== LOC100790623 Aldo_ket_red domain-containing protein in Glycine max ==

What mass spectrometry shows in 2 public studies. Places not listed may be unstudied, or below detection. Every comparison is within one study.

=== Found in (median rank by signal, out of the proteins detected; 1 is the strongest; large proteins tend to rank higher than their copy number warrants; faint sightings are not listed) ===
- leaf (Glycine max with Tetranychus urticae)	no. 510 of 840 (1 study)
- leaf	no. 1100 of 4000 (2 studies, 530 to 1700)

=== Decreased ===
- Tetranychus urticae infestation (21 days) vs not infested [leaves of soybean plants (Glycine max)]: 2.4-fold (n=3)